# EIF3F Eukaryotic translation initiation factor 3 subunit F in Felis catus

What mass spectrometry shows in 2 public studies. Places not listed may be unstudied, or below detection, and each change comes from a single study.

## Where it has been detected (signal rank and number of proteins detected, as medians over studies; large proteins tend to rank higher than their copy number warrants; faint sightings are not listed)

oocytes; no. 1300 of 3200 (1 study)
connective tissue; no. 1200 of 1800 (1 study)
skeletal muscle; no. 1400 of 2100 (1 study)